Protein inventory of human trophoblast stem cells (rows 1–483 of 4355)

Human trophoblast stem cells are self-renewing epithelial cells that can give rise to the specialised cell types of the placenta. They were profiled by shotgun proteomics as part of the Human Proteome Project's effort to find 'missing proteins' that still lack convincing protein-level evidence. Material prepared by two extraction routes, trypsin dissociation and a lysis buffer, is combined here.

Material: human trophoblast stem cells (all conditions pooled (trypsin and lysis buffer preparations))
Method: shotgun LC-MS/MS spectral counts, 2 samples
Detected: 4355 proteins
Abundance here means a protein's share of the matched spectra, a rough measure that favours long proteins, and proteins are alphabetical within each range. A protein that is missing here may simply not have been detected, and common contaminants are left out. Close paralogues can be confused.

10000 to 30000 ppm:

| Gene | Name |
| --- | --- |
| AHNAK | Neuroblast differentiation-associated protein AHNAK |

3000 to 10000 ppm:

| Gene | Description |
| --- | --- |
| ACTB | Actin, cytoplasmic 1 |
| ACTN4 | Alpha-actinin-4 |
| DSP | Desmoplakin |
| DYNC1H1 | Cytoplasmic dynein 1 heavy chain 1 |
| ENO1 | Alpha-enolase |
| FLNA | Filamin-A |
| FLNB | Filamin-B |
| FLNC | Filamin-C |
| HSPA8 | Heat shock cognate 71 kDa protein |
| IQGAP1 | Ras GTPase-activating-like protein IQGAP1 |
| KRT18 | Keratin, type I cytoskeletal 18 |
| KRT19 | Keratin, type I cytoskeletal 19 |
| KRT8 | Keratin, type II cytoskeletal 8 |
| MACF1 | Microtubule-actin cross-linking factor 1, isoforms 1/2/3/4/5 |
| MYH9 | Myosin-9 |
| PLEC | Plectin |
| SPTAN1 | Spectrin alpha chain, non-erythrocytic 1 |
| SPTBN1 | Spectrin beta chain, non-erythrocytic 1 |

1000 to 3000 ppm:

| Gene name | Protein |
| --- | --- |
| ACTN1 | Alpha-actinin-1 |
| AKAP12 | A-kinase anchor protein 12 |
| ALDOA | Fructose-bisphosphate aldolase A |
| ANXA1 | Annexin A1 |
| ANXA2 | Annexin A2 |
| ANXA6 | Annexin A6 |
| ATIC | Bifunctional purine biosynthesis protein ATIC |
| ATP1A1 | Sodium/potassium-transporting ATPase subunit alpha-1 |
| ATP5F1A | ATP synthase F(1) complex subunit alpha, mitochondrial |
| ATP5F1B | ATP synthase F(1) complex subunit beta, mitochondrial |
| CALR | Calreticulin |
| CAP1 | Adenylyl cyclase-associated protein 1 |
| CCT2 | T-complex protein 1 subunit beta |
| CCT3 | T-complex protein 1 subunit gamma |
| CCT5 | T-complex protein 1 subunit epsilon |
| CLTC | Clathrin heavy chain 1 |
| COPA | Coatomer subunit alpha |
| CSE1L | Exportin-2 |
| CTNNA1 | Catenin alpha-1 |
| DCTN1 | Dynactin subunit 1 |
| DHX9 | ATP-dependent RNA helicase A |
| DPYSL2 | Dihydropyrimidinase-related protein 2 |
| DSG2 | Desmoglein-2 |
| EEA1 | Early endosome antigen 1 |
| EEF1A1 | Elongation factor 1-alpha 1 |
| EEF1G | Elongation factor 1-gamma |
| EEF2 | Elongation factor 2 |
| EIF4A1 | Eukaryotic initiation factor 4A-I |
| EPPK1 | Epiplakin |
| EPRS1 | Bifunctional glutamate/proline--tRNA ligase |
| EZR | Ezrin |
| FASN | Fatty acid synthase |
| FN1 | Fibronectin |
| GAPDH | Glyceraldehyde-3-phosphate dehydrogenase |
| GCN1 | Stalled ribosome sensor GCN1 |
| GSN | Gelsolin |
| GSTP1 | Glutathione S-transferase P |
| HDLBP | Vigilin |
| HNRNPA2B1 | Heterogeneous nuclear ribonucleoproteins A2/B1 |
| HNRNPK | Heterogeneous nuclear ribonucleoprotein K |
| HNRNPM | Heterogeneous nuclear ribonucleoprotein M |
| HSP90AA1 | Heat shock protein HSP 90-alpha |
| HSP90AB1 | Heat shock protein HSP 90-beta |
| HSP90B1 | Endoplasmin |
| HSPA2 | Heat shock-related 70 kDa protein 2 |
| HSPA4 | Heat shock 70 kDa protein 4 |
| HSPA5 | Endoplasmic reticulum chaperone BiP |
| HSPA9 | Stress-70 protein, mitochondrial |
| HSPD1 | 60 kDa heat shock protein, mitochondrial |
| HSPH1 | Heat shock protein 105 kDa |
| HYOU1 | Hypoxia up-regulated protein 1 |
| ILF3 | Interleukin enhancer-binding factor 3 |
| IPO5 | Importin-5 |
| ITGB4 | Integrin beta-4 |
| JUP | Junction plakoglobin |
| KPNB1 | Importin subunit beta-1 |
| KRT7 | KRT7 protein |
| KTN1 | Kinectin |
| LCP1 | Plastin-2 |
| LDHA | L-lactate dehydrogenase A chain |
| LGALS1 | Galectin-1 |
| LMNA | Prelamin-A/C |
| LRP2 | Low-density lipoprotein receptor-related protein 2 |
| LRPPRC | Leucine-rich PPR motif-containing protein, mitochondrial |
| MSN | Moesin |
| MVP | Major vault protein |
| MYH10 | Myosin-10 |
| MYH14 | Myosin-14 |
| MYOF | Myoferlin |
| NLRP2 | NACHT, LRR and PYD domains-containing protein 2 |
| NPEPPS | Puromycin-sensitive aminopeptidase |
| NPM1 | Nucleophosmin |
| P4HB | Protein disulfide-isomerase |
| PDIA3 | Protein disulfide-isomerase A3 |
| PDIA4 | Protein disulfide-isomerase A4 |
| PFKP | ATP-dependent 6-phosphofructokinase, platelet type |
| PGAM1 | Phosphoglycerate mutase 1 |
| PGK1 | Phosphoglycerate kinase 1 |
| PKM | Pyruvate kinase PKM |
| PKP2 | Plakophilin-2 |
| PLS3 | Plastin-3 |
| PPIA | Peptidyl-prolyl cis-trans isomerase A |
| PPL | Periplakin |
| PRDX1 | Peroxiredoxin-1 |
| PRKDC | DNA-dependent protein kinase catalytic subunit |
| RANBP2 | E3 SUMO-protein ligase RanBP2 |
| RRBP1 | Ribosome-binding protein 1 |
| SFN | 14-3-3 protein sigma |
| SLC3A2 | Amino acid transporter heavy chain SLC3A2 |
| SND1 | Staphylococcal nuclease domain-containing protein 1 |
| STIP1 | Stress-induced-phosphoprotein 1 |
| SYNE2 | Nesprin-2 |
| TGM2 | Protein-glutamine gamma-glutamyltransferase 2 |
| TKT | Transketolase |
| TLN1 | Talin-1 |
| TPI1 | Triosephosphate isomerase |
| TPR | Nucleoprotein TPR |
| TUBA1B | Tubulin alpha-1B chain |
| TUBB2B | Tubulin beta-2B chain |
| TUBB4B | Tubulin beta-4B chain |
| UBA1 | Ubiquitin-like modifier-activating enzyme 1 |
| VARS1 | Valine--tRNA ligase |
| VCL | Vinculin |
| VCP | Transitional endoplasmic reticulum ATPase |
| YWHAE | 14-3-3 protein epsilon |
| YWHAZ | 14-3-3 protein zeta/delta |

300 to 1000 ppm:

| Gene | Name |
| --- | --- |
| AARS1 | Alanine--tRNA ligase, cytoplasmic |
| ABCF1 | ATP-binding cassette sub-family F member 1 |
| ACACA | Acetyl-CoA carboxylase 1 |
| ACLY | ATP-citrate synthase |
| ACO2 | Aconitate hydratase, mitochondrial |
| ACSL1 | Long-chain-fatty-acid--CoA ligase 1 |
| ACSL3 | Fatty acid CoA ligase Acsl3 |
| ACTA1 | Actin, alpha skeletal muscle |
| ACTR3 | Actin-related protein 3 |
| ADAR | Double-stranded RNA-specific adenosine deaminase |
| ADK | Adenosine kinase |
| AGL | Glycogen debranching enzyme |
| AHCY | Adenosylhomocysteinase |
| AKR1B1 | Aldo-keto reductase family 1 member B1 |
| ALDH7A1 | Alpha-aminoadipic semialdehyde dehydrogenase |
| ANPEP | Aminopeptidase N |
| ANXA11 | Annexin A11 |
| ANXA3 | Annexin A3 |
| ANXA5 | Annexin A5 |
| AP1B1 | AP-1 complex subunit beta-1 |
| AP2A1 | AP-2 complex subunit alpha-1 |
| AP2B1 | AP-2 complex subunit beta |
| ARHGDIA | Rho GDP-dissociation inhibitor 1 |
| ARPC1B | Actin-related protein 2/3 complex subunit 1B |
| ATP2A2 | Sarcoplasmic/endoplasmic reticulum calcium ATPase 2 |
| ATP2B4 | Plasma membrane calcium-transporting ATPase 4 |
| ATP6V1A | V-type proton ATPase catalytic subunit A |
| ATP6V1B2 | V-type proton ATPase subunit B, brain isoform |
| BAIAP2 | BAR/IMD domain-containing adapter protein 2 |
| BASP1 | Brain acid soluble protein 1 |
| CAD | Multifunctional protein CAD |
| CALD1 | Caldesmon |
| CALM3 | Calmodulin-3 |
| CALU | Calumenin |
| CAND1 | Cullin-associated NEDD8-dissociated protein 1 |
| CANX | Calnexin |
| CAPZA1 | F-actin-capping protein subunit alpha-1 |
| CAPZB | F-actin-capping protein subunit beta |
| CARS1 | Cysteine--tRNA ligase, cytoplasmic |
| CAST | Calpastatin |
| CBR1 | Carbonyl reductase [NADPH] 1 |
| CCAR2 | Cell cycle and apoptosis regulator protein 2 |
| CCDC47 | PAT complex subunit CCDC47 |
| CCT4 | T-complex protein 1 subunit delta |
| CCT6A | T-complex protein 1 subunit zeta |
| CCT7 | T-complex protein 1 subunit eta |
| CCT8 | T-complex protein 1 subunit theta |
| CD2AP | CD2-associated protein |
| CDC37 | Hsp90 co-chaperone Cdc37 |
| CDC42 | Cell division control protein 42 homolog |
| CDH1 | Cadherin-1 |
| CFL1 | Cofilin-1 |
| CGN | Cingulin |
| CHD4 | Chromodomain-helicase-DNA-binding protein 4 |
| CKAP4 | Cytoskeleton-associated protein 4 |
| CKAP5 | Cytoskeleton-associated protein 5 |
| CKB | Creatine kinase B-type |
| CLIC1 | Chloride intracellular channel protein 1 |
| CLIC4 | Chloride intracellular channel protein 4 |
| CLIP1 | CAP-Gly domain-containing linker protein 1 |
| CNDP2 | Cytosolic non-specific dipeptidase |
| CNN3 | Calponin-3 |
| COPB1 | Coatomer subunit beta |
| COPG1 | Coatomer subunit gamma-1 |
| CRYBG2 | Beta/gamma crystallin domain-containing protein 2 |
| CSDE1 | Cold shock domain-containing protein E1 |
| CTNNB1 | Catenin beta-1 |
| CTNND1 | Catenin delta-1 |
| CTSB | Cathepsin B |
| CTSD | Cathepsin D |
| CTTN | Src substrate cortactin |
| DARS1 | Aspartate--tRNA ligase, cytoplasmic |
| DBN1 | Drebrin |
| DDX1 | ATP-dependent RNA helicase DDX1 |
| DDX17 | Probable ATP-dependent RNA helicase DDX17 |
| DDX21 | Nucleolar RNA helicase 2 |
| DDX39B | Spliceosome RNA helicase DDX39B |
| DDX3X | ATP-dependent RNA helicase DDX3X |
| DDX5 | Probable ATP-dependent RNA helicase DDX5 |
| DHX15 | ATP-dependent RNA helicase DHX15 |
| DIAPH1 | Protein diaphanous homolog 1 |
| DNM1L | Dynamin-1-like protein |
| DNM2 | Dynamin-2 |
| DOCK9 | Dedicator of cytokinesis protein 9 |
| DSC2 | Desmocollin-2 |
| ECPAS | Proteasome adapter and scaffold protein ECM29 |
| EEF1D | Elongation factor 1-delta |
| EFTUD2 | 116 kDa U5 small nuclear ribonucleoprotein component |
| EHD1 | EH domain-containing protein 1 |
| EHD4 | EH domain-containing protein 4 |
| EIF2S1 | Eukaryotic translation initiation factor 2 subunit 1 |
| EIF2S2 | Eukaryotic translation initiation factor 2 subunit 2 |
| EIF3A | Eukaryotic translation initiation factor 3 subunit A |
| EIF3B | Eukaryotic translation initiation factor 3 subunit B |
| EIF3C | Eukaryotic translation initiation factor 3 subunit C |
| EIF3I | Eukaryotic translation initiation factor 3 subunit I |
| EIF3L | Eukaryotic translation initiation factor 3 subunit L |
| EIF3M | Eukaryotic translation initiation factor 3 subunit M |
| EIF4G1 | Eukaryotic translation initiation factor 4 gamma 1 |
| EIF4G2 | Eukaryotic translation initiation factor 4 gamma 2 |
| EIF5A | Eukaryotic translation initiation factor 5A-1 |
| EIF5B | Eukaryotic translation initiation factor 5B |
| ENO2 | Gamma-enolase |
| ENPEP | Glutamyl aminopeptidase |
| EPB41L1 | Band 4.1-like protein 1 |
| EPS15L1 | Epidermal growth factor receptor substrate 15-like 1 |
| ERP29 | Endoplasmic reticulum resident protein 29 |
| ESYT1 | Extended synaptotagmin-1 |
| FABP5 | Fatty acid-binding protein 5 |
| FABP7 | Fatty acid-binding protein, brain |
| FARSB | Phenylalanine--tRNA ligase beta subunit |
| FH | Fumarate hydratase, mitochondrial |
| FKBP4 | Peptidyl-prolyl cis-trans isomerase FKBP4 |
| FSCN1 | Fascin |
| FUBP1 | Far upstream element-binding protein 1 |
| G3BP1 | Ras GTPase-activating protein-binding protein 1 |
| G6PD | Glucose-6-phosphate 1-dehydrogenase |
| GANAB | Neutral alpha-glucosidase AB |
| GART | Trifunctional purine biosynthetic protein adenosine-3 |
| GDI1 | Rab GDP dissociation inhibitor alpha |
| GDI2 | Rab GDP dissociation inhibitor beta |
| GFPT1 | Glutamine--fructose-6-phosphate aminotransferase [isomerizing] 1 |
| GLDC | Glycine dehydrogenase (decarboxylating), mitochondrial |
| GLO1 | Lactoylglutathione lyase |
| GLRX3 | Glutaredoxin-3 |
| GLUD1 | Glutamate dehydrogenase 1, mitochondrial |
| GMPS | GMP synthase [glutamine-hydrolyzing] |
| GOLGA4 | Golgin subfamily A member 4 |
| GOLGB1 | Golgin subfamily B member 1 |
| GPI | Glucose-6-phosphate isomerase |
| GSTO1 | Glutathione S-transferase omega-1 |
| H4C1 | Histone H4 |
| HADHA | Trifunctional enzyme subunit alpha, mitochondrial |
| HEXB | Beta-hexosaminidase subunit beta |
| HK1 | Hexokinase-1 |
| HMGCS1 | Hydroxymethylglutaryl-CoA synthase, cytoplasmic |
| HNRNPA1 | Heterogeneous nuclear ribonucleoprotein A1 |
| HNRNPA3 | Heterogeneous nuclear ribonucleoprotein A3 |
| HNRNPC | Heterogeneous nuclear ribonucleoproteins C1/C2 |
| HNRNPF | Heterogeneous nuclear ribonucleoprotein F |
| HNRNPH1 | Heterogeneous nuclear ribonucleoprotein H |
| HNRNPL | Heterogeneous nuclear ribonucleoprotein L |
| HNRNPR | Heterogeneous nuclear ribonucleoprotein R |
| HNRNPU | Heterogeneous nuclear ribonucleoprotein U |
| HSPA1A | Heat shock 70 kDa protein 1A |
| HSPA1B | Heat shock 70 kDa protein 1B |
| HSPB1 | Heat shock protein beta-1 |
| HUWE1 | E3 ubiquitin-protein ligase HUWE1 |
| IARS1 | Isoleucine--tRNA ligase, cytoplasmic |
| IARS2 | Isoleucine--tRNA ligase, mitochondrial |
| IDH1 | Isocitrate dehydrogenase [NADP] cytoplasmic |
| IDH2 | Isocitrate dehydrogenase [NADP], mitochondrial |
| IGF2BP3 | Insulin-like growth factor 2 mRNA-binding protein 3 |
| IMMT | MICOS complex subunit MIC60 |
| IMPDH2 | Inosine-5'-monophosphate dehydrogenase 2 |
| INF2 | Inverted formin-2 |
| ITGA2 | Integrin alpha-2 |
| ITGA6 | Integrin alpha-6 |
| ITGB1 | Integrin beta-1 |
| KARS1 | Lysine--tRNA ligase |
| KHSRP | Far upstream element-binding protein 2 |
| KIAA1217 | Sickle tail protein homolog |
| KIF5B | Kinesin-1 heavy chain |
| KPNA2 | Importin subunit alpha-1 |
| LAMA1 | Laminin subunit alpha-1 |
| LAMA5 | Laminin subunit alpha-5 |
| LAMB1 | Laminin subunit beta-1 |
| LAMC1 | Laminin subunit gamma-1 |
| LAP3 | Cytosol aminopeptidase |
| LARS1 | Leucine--tRNA ligase, cytoplasmic |
| LDHB | L-lactate dehydrogenase B chain |
| LGALS3 | Galectin-3 |
| LIMA1 | LIM domain and actin-binding protein 1 |
| LMAN1 | Protein ERGIC-53 |
| LMNB1 | Lamin-B1 |
| LMNB2 | Lamin-B2 |
| LRBA | Lipopolysaccharide-responsive and beige-like anchor protein |
| LRP1 | Prolow-density lipoprotein receptor-related protein 1 |
| LRPAP1 | Alpha-2-macroglobulin receptor-associated protein |
| LRRFIP1 | Leucine-rich repeat flightless-interacting protein 1 |
| LTA4H | Leukotriene A-4 hydrolase |
| MACROH2A1 | Core histone macro-H2A.1 |
| MAP4 | Microtubule-associated protein 4 |
| MARS1 | Methionine--tRNA ligase, cytoplasmic |
| MATR3 | Matrin-3 |
| MDH2 | Malate dehydrogenase, mitochondrial |
| MTHFD1 | C-1-tetrahydrofolate synthase, cytoplasmic |
| MYL12B/MYL12A | Myosin regulatory light chain 12B |
| MYL6 | Myosin light polypeptide 6 |
| MYO1B | Unconventional myosin-Ib |
| MYO1C | Unconventional myosin-Ic |
| MYO1D | Unconventional myosin-Id |
| MYO6 | Unconventional myosin-VI |
| NAGK | N-acetyl-D-glucosamine kinase |
| NAMPT | Nicotinamide phosphoribosyltransferase |
| NAPA | Alpha-soluble NSF attachment protein |
| NARS1 | Asparagine--tRNA ligase, cytoplasmic |
| NASP | Nuclear autoantigenic sperm protein |
| NCL | Nucleolin |
| NDUFS1 | NADH-ubiquinone oxidoreductase 75 kDa subunit, mitochondrial |
| NIBAN2 | Protein Niban 2 |
| NONO | Non-POU domain-containing octamer-binding protein |
| NUCB1 | Nucleobindin-1 |
| NUCB2 | Nucleobindin-2 |
| NUDC | Nuclear migration protein nudC |
| NUMA1 | Nuclear mitotic apparatus protein 1 |
| NUP93 | Nuclear pore complex protein Nup93 |
| OGDH | 2-oxoglutarate dehydrogenase complex component E1 |
| OLA1 | Obg-like ATPase 1 |
| PA2G4 | Proliferation-associated protein 2G4 |
| PABPC1 | Polyadenylate-binding protein 1 |
| PACSIN2 | Protein kinase C and casein kinase substrate in neurons protein 2 |
| PAK2 | Serine/threonine-protein kinase PAK 2 |
| PALM2AKAP2 | PALM2-AKAP2 fusion protein |
| PARK7 | Parkinson disease protein 7 |
| PARP1 | Poly [ADP-ribose] polymerase 1 |
| PCBP1 | Poly(rC)-binding protein 1 |
| PCBP2 | Poly(rC)-binding protein 2 |
| PCMT1 | Protein-L-isoaspartate(D-aspartate) O-methyltransferase |
| PCNA | Proliferating cell nuclear antigen |
| PDCD6IP | Programmed cell death 6-interacting protein |
| PDIA6 | Protein disulfide-isomerase A6 |
| PDLIM1 | PDZ and LIM domain protein 1 |
| PDLIM5 | PDZ and LIM domain protein 5 |
| PEBP1 | Phosphatidylethanolamine-binding protein 1 |
| PFN1 | Profilin-1 |
| PGD | 6-phosphogluconate dehydrogenase, decarboxylating |
| PGM1 | Phosphoglucomutase-1 |
| PHGDH | D-3-phosphoglycerate dehydrogenase |
| PLAA | Phospholipase A-2-activating protein |
| PLIN3 | Perilipin-3 |
| PLOD1 | Procollagen-lysine,2-oxoglutarate 5-dioxygenase 1 |
| PLS1 | Plastin-1 |
| POR | NADPH--cytochrome P450 reductase |
| PPA1 | Inorganic pyrophosphatase |
| PPIB | Peptidyl-prolyl cis-trans isomerase B |
| PPP1CB | Serine/threonine-protein phosphatase PP1-beta catalytic subunit |
| PPP2CA | Serine/threonine-protein phosphatase 2A catalytic subunit alpha isoform |
| PPP2R1A | Serine/threonine-protein phosphatase 2A 65 kDa regulatory subunit A alpha isoform |
| PRDX5 | Peroxiredoxin-5, mitochondrial |
| PRDX6 | Peroxiredoxin-6 |
| PREP | Prolyl endopeptidase |
| PRKCSH | Glucosidase 2 subunit beta |
| PRPF8 | Pre-mRNA-processing-splicing factor 8 |
| PSMA5 | Proteasome subunit alpha type-5 |
| PSMC1 | 26S proteasome regulatory subunit 4 |
| PSMC2 | 26S proteasome regulatory subunit 7 |
| PSMC3 | 26S proteasome regulatory subunit 6A |
| PSMC5 | 26S proteasome regulatory subunit 8 |
| PSMC6 | 26S proteasome regulatory subunit 10B |
| PSMD1 | 26S proteasome non-ATPase regulatory subunit 1 |
| PSMD11 | 26S proteasome non-ATPase regulatory subunit 11 |
| PSMD13 | 26S proteasome non-ATPase regulatory subunit 13 |
| PSMD2 | 26S proteasome non-ATPase regulatory subunit 2 |
| PSMD3 | 26S proteasome non-ATPase regulatory subunit 3 |
| PSME1 | Proteasome activator complex subunit 1 |
| PTBP1 | Polypyrimidine tract-binding protein 1 |
| PYGB | Glycogen phosphorylase, brain form |
| PYGL | Glycogen phosphorylase, liver form |
| QARS1 | Glutamine--tRNA ligase |
| RAB7A | Ras-related protein Rab-7a |
| RACK1 | Small ribosomal subunit protein RACK1 |
| RAI14 | Ankycorbin |
| RANGAP1 | Ran GTPase-activating protein 1 |
| RARS1 | Arginine--tRNA ligase, cytoplasmic |
| RBBP7 | Histone-binding protein RBBP7 |
| RCN1 | Reticulocalbin-1 |
| RPL10A | Large ribosomal subunit protein uL1 |
| RPL12 | Large ribosomal subunit protein uL11 |
| RPL17 | Large ribosomal subunit protein uL22 |
| RPL3 | Large ribosomal subunit protein uL3 |
| RPL4 | Large ribosomal subunit protein uL4 |
| RPL5 | Large ribosomal subunit protein uL18 |
| RPL6 | Large ribosomal subunit protein eL6 |
| RPLP0 | Large ribosomal subunit protein uL10 |
| RPLP2 | Large ribosomal subunit protein P2 |
| RPN1 | Dolichyl-diphosphooligosaccharide--protein glycosyltransferase subunit 1 |
| RPS2 | Small ribosomal subunit protein uS5 |
| RPS27A | Ubiquitin-ribosomal protein eS31 fusion protein |
| RPS3 | Small ribosomal subunit protein uS3 |
| RPS3A | Small ribosomal subunit protein eS1 |
| RPS4X | Small ribosomal subunit protein eS4, X isoform |
| RPSA | Small ribosomal subunit protein uS2 |
| RTCB | RNA-splicing ligase RtcB homolog |
| RTN4 | Reticulon-4 |
| RUVBL1 | RuvB-like 1 |
| S100A11 | Protein S100-A11 |
| SARS1 | Serine--tRNA ligase, cytoplasmic |
| SEC31A | Protein transport protein Sec31A |
| SEPTIN11 | Septin-11 |
| SEPTIN2 | Septin-2 |
| SEPTIN9 | Septin-9 |
| SERBP1 | SERPINE1 mRNA-binding protein 1 |
| SERPINB9 | Serpin B9 |
| SERPINH1 | Serpin H1 |
| SF3B1 | Splicing factor 3B subunit 1 |
| SF3B2 | Splicing factor 3B subunit 2 |
| SFPQ | Splicing factor, proline- and glutamine-rich |
| SHTN1 | Shootin-1 |
| SLK | STE20-like serine/threonine-protein kinase |
| SMC1A | Structural maintenance of chromosomes protein 1A |
| SMS | Spermine synthase |
| SNRNP200 | U5 small nuclear ribonucleoprotein 200 kDa helicase |
| SNX2 | Sorting nexin-2 |
| SNX6 | Sorting nexin-6 |
| SPAG9 | C-Jun-amino-terminal kinase-interacting protein 4 |
| SSB | Lupus La protein |
| ST13 | Hsc70-interacting protein |
| STRAP | Serine-threonine kinase receptor-associated protein |
| SUGT1 | Protein SGT1 homolog |
| SYNCRIP | Heterogeneous nuclear ribonucleoprotein Q |
| TACC2 | Transforming acidic coiled-coil-containing protein 2 |
| TAGLN | Transgelin |
| TAGLN2 | Transgelin-2 |
| TALDO1 | Transaldolase |
| TARS1 | Threonine--tRNA ligase 1, cytoplasmic |
| TCP1 | T-complex protein 1 subunit alpha |
| TENM3 | Teneurin-3 |
| TES | Testin |
| TJP1 | Tight junction protein 1 |
| TJP2 | Tight junction protein 2 |
| TNKS1BP1 | 182 kDa tankyrase-1-binding protein |
| TNPO1 | Transportin-1 |
| TOP2A | DNA topoisomerase 2-alpha |
| TP53BP1 | TP53-binding protein 1 |
| TPM1 | Tropomyosin alpha-1 chain |
| TPM4 | Tropomyosin alpha-4 chain |
| TPT1 | Translationally-controlled tumor protein |
| TRAP1 | Heat shock protein 75 kDa, mitochondrial |
| TRIM28 | Transcription intermediary factor 1-beta |
| TUBB | Tubulin beta chain |
| TUBB2A | Tubulin beta-2A chain |
| TUBB6 | Tubulin beta-6 chain |
| TUFM | Elongation factor Tu, mitochondrial |
| UBR4 | E3 ubiquitin-protein ligase UBR4 |
| UCHL1 | Ubiquitin carboxyl-terminal hydrolase isozyme L1 |
| UGGT1 | UDP-glucose:glycoprotein glucosyltransferase 1 |
| UGP2 | UTP--glucose-1-phosphate uridylyltransferase |
| UPF1 | Regulator of nonsense transcripts 1 |
| UQCRC1 | Cytochrome b-c1 complex subunit 1, mitochondrial |
| USO1 | General vesicular transport factor p115 |
| USP14 | Ubiquitin carboxyl-terminal hydrolase 14 |
| USP15 | Ubiquitin carboxyl-terminal hydrolase 15 |
| USP5 | Ubiquitin carboxyl-terminal hydrolase 5 |
| USP9X | Ubiquitin carboxyl-terminal hydrolase 9X |
| VAT1 | Synaptic vesicle membrane protein VAT-1 homolog |
| VDAC1 | Non-selective voltage-gated ion channel VDAC1 |
| VIM | Vimentin |
| VPS35 | Vacuolar protein sorting-associated protein 35 |
| WDR1 | WD repeat-containing protein 1 |
| XPNPEP1 | Xaa-Pro aminopeptidase 1 |
| XPO1 | Exportin-1 |
| XRCC5 | X-ray repair cross-complementing protein 5 |
| XRCC6 | X-ray repair cross-complementing protein 6 |
| YARS1 | Tyrosine--tRNA ligase, cytoplasmic |
| YWHAB | 14-3-3 protein beta/alpha |
| YWHAQ | 14-3-3 protein theta |
| ZC3HAV1 | Zinc finger CCCH-type antiviral protein 1 |

Simple-epithelium keratins 8, 18, 19 and 7 rank high, and keratin 7 is a classic marker of the trophoblast lineage. AHNAK, desmoplakin and other large cytoskeletal and junctional proteins lead the list, partly because spectral counts favour long proteins. The endocytic receptor megalin (LRP2) is also prominent.